**CIA1 (Protein CIA1), Arabidopsis thaliana**

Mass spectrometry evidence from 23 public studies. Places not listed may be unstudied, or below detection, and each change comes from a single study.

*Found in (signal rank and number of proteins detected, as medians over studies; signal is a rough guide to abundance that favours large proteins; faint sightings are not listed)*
mature pollen	rank 660 of 3700 (1 study)
seed	rank 2300 of 7800 (1 study)
cell suspension culture	rank 2100 of 4800 (1 study)
seedling	rank 2600 of 5800 (7 studies, 1900 to 3600)
cultured cells	rank 2100 of 3500 (3 studies, 1600 to 2200)
whole plant	rank 2500 of 4300 (2 studies, 2500 to 2600)
leaf	rank 2500 of 3600 (2 studies, 2000 to 2900)
shoot	rank 3000 of 5200 (2 studies, 2500 to 3400)
root	rank 3300 of 4800 (3 studies, 2600 to 4300)

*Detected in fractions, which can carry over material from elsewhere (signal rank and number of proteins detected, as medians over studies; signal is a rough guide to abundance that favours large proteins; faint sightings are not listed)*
hypocotyl, cytosol	rank 760 of 2900 (1 study)
cell suspension culture, soluble fraction	rank 1400 of 6000 (1 study)

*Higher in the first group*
carbon starvation vs control with carbon, in atg8 nine-gene mutant [Arabidopsis thaliana plants]: 1.8× (n=4)

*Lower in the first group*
72 h white light vs 0 h (etiolated) [whole seedlings of Arabidopsis thaliana Col-0 grown 3 days in the dark]: 2.7× (n=3)
96 h white light vs 0 h (etiolated) [whole seedlings of Arabidopsis thaliana Col-0 grown 3 days in the dark]: 2.3× (n=3)